**Rattus norvegicus Pacsin2 Protein kinase C and casein kinase substrate in neurons 2 protein**

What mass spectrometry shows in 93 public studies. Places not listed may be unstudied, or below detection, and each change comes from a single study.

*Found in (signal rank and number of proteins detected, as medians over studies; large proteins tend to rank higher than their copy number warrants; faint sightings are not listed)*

  left ventricle — #610 of 5400 (1 study)
  submandibular gland — #610 of 4700 (1 study)
  right ventricle — #540 of 3200 (2 studies, 430 to 650)
  lateral septum — #630 of 3800 (1 study)
  heart ventricle — #470 of 2100 (1 study)
  cerebellar white matter — #720 of 4900 (1 study)
  heart left ventricle — #620 of 3300 (4 studies, 400 to 790)
  NR8383 cells — #650 of 3700 (2 studies, 520 to 780)
  RCS cells — #660 of 3400 (1 study)
  left atrium — #900 of 5600 (1 study)
  trigeminal ganglion — #860 of 4800 (1 study)
  cardiomyocytes — #800 of 4000 (3 studies, 410 to 1100)
  right atrium — #960 of 5700 (1 study)
  NR8383 macrophages — #470 of 1300 (1 study)
  urine — #580 of 1900 (1 study)
  heart — #650 of 2100 (13 studies, middle half 510 to 720)
  cerebellum molecular layer — #1000 of 5100 (1 study)
  nucleus accumbens — #1200 of 5900 (2 studies, 990 to 1300)
  kidney — #840 of 2900 (5 studies, 660 to 1000)
  visual cortex — #690 of 1900 (1 study)
  lung — #1200 of 5100 (3 studies, 890 to 1300)
  INS-1 cells — #1200 of 5000 (1 study)
  heart primordium — #1500 of 7200 (1 study)
  kidney tubules — #1400 of 5900 (1 study)
  primitive heart tube — #1500 of 7100 (1 study)
  R28 cells — #1300 of 4200 (1 study)
  spinal cord — #1600 of 5500 (4 studies, 1100 to 2000)
  INS-1E cells — #1700 of 6300 (2 studies, 1400 to 2000)
  medial amygdala — #1400 of 4500 (1 study)
  neurointermediate lobe of pituitary — #1800 of 7400 (2 studies, 1200 to 2500)
  cultured neuronal cells — #1700 of 6300 (1 study)
  spleen — #1100 of 2600 (1 study)
  C6 cells — #790 of 1300 (1 study)
  hippocampus — #1500 of 4600 (8 studies, middle half 1400 to 1500)
  colon — #940 of 1800 (1 study)
  frontal cortex — #1700 of 5800 (2 studies, 1500 to 1900)
  glomerulus — #1800 of 6200 (1 study)
  oligodendrocyte precursor cells — #1400 of 3400 (1 study)
  INS-1 832/13 cells — #1300 of 3200 (1 study)
  prostate — #1500 of 3900 (1 study)
  liver — #1400 of 3400 (11 studies, middle half 1100 to 1400)
  astrocytes — #1500 of 3700 (1 study)
  neocortex — #1500 of 3300 (1 study)
  brain — #1400 of 2800 (7 studies, 520 to 1900)
  primary hepatocytes — #1200 of 2200 (1 study)
  thymus — #1700 of 3800 (1 study)
  biotube graft — #1100 of 1600 (1 study)
  medial prefrontal cortex — #1800 of 4500 (1 study)
  cardiac fibroblasts — #1500 of 2800 (1 study)
  PC12 cells — #1700 of 3600 (3 studies, 720 to 2100)
  Sertoli cells — #1900 of 4400 (1 study)
  spermatids — #1900 of 4200 (1 study)
  spermatocytes — #1900 of 4300 (1 study)
  cortical neurons — #2400 of 4700 (1 study)
  testis — #2000 of 3000 (4 studies, 1700 to 2800)
  atrial cardiomyocytes — #2400 of 4400 (1 study)
  bone marrow mesenchymal stromal cells — #3100 of 7300 (1 study)

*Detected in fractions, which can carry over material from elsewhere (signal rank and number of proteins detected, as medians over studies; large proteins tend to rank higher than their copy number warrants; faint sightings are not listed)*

  right ventricle, mitochondria — #490 of 2500 (1 study)
  INS-1E cells, cytoplasm — #810 of 6800 (1 study)
  cultured neuronal cells, culture medium — #770 of 2900 (1 study)
  frontal cortex, synaptosomes — #1900 of 6700 (1 study)

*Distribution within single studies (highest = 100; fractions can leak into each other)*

  left ventricle 100, right ventricle 95, left atrium 50, right atrium 38
  heart 100, kidney 83, lung 49, liver 34, down to skeletal muscle 14
  kidney 100, lung 57, testis 21, skeletal muscle 20
  fractions of INS-1E cells: cytoplasm 100, whole 24, membranes 6, nucleus 2

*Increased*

  Rbm20 knockout vs wild type, in ventricular heart tissue of 3-week-old rats: 1.6x (n=8)
  7-day myotubes vs undifferentiated myoblasts, in membrane-enriched fraction of rat L6 myoblast cell line differentiated into myotubes: 1.8x (n=3)
  VAMP7 knockout vs wild type, in secreted proteins in the culture medium of rat PC12 cells: 2.7x (n=3)

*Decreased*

  Tbx18 transduction vs GFP transduction, in neonatal rat ventricular myocytes in culture: 1.6x (n=5)

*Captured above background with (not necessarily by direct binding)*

  biotinylated (+H2O2) vs non-activated (-H2O2) Cavβ2b-APEX2 pull-down, in streptavidin pull-downs from adult rat cardiomyocytes expressing Cavβ2b-V5-APEX2, treated with biotin-phenol: quantified only in with H2O2 (n=3)

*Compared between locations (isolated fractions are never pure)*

  synaptic vesicle fraction vs synaptosome fraction, in Rattus norvegicus brain: 19x lower (n=3)
  cardiac fibroblasts vs cardiomyocytes, in Rattus norvegicus: 1.7x lower (n=3)
  cytoplasm vs total lysate, in Rattus norvegicus INS-1E cells: 2.9x higher (n=3)
  membrane fraction vs total lysate, in Rattus norvegicus INS-1E cells: 4.7x lower (n=3)
  nucleus vs total lysate, in Rattus norvegicus INS-1E cells: 15x lower (n=3)
  kidney vs liver, in Rattus norvegicus: 1.8x higher (n=3)
  tubules vs glomeruli, after ex vivo perifusion, in Rattus norvegicus: 1.9x higher (n=3)
  left atrium vs left ventricle, in heart tissue of rats: 2x lower (n=3)
  lung vs kidney, in Rattus norvegicus: 1.9x lower (n=4)
  right atrium vs right ventricle, in heart tissue of rats: 1.9x lower (n=3)
  skeletal muscle vs heart, in Rattus norvegicus: 5.9x lower (n=8, technical repeats)
  leg muscle vs kidney, in Rattus norvegicus: 4.5x lower (n=4)
  testis vs kidney, in Rattus norvegicus: 4.5x lower (n=4)

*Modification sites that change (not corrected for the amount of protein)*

  S377 phosphorylation (Q9QY17): hyperosmotic stress vs untreated, in differentiated rat L6 myotubes: 5.9x lower (n=3)